## LPE 26:6

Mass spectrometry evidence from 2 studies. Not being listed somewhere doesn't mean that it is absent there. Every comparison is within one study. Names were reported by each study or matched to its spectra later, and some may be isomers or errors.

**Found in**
basal ganglia (Mus musculus)  2 studies
cerebellum (Mus musculus)  2 studies
cerebral cortex (Mus musculus)  2 studies
hippocampus (Mus musculus)  2 studies
hypothalamus (Mus musculus)  2 studies
medulla (Mus musculus)  2 studies
midbrain (Mus musculus)  2 studies
olfactory bulb (Mus musculus)  2 studies
thalamus (Mus musculus)  2 studies
pons (Mus musculus)  1 study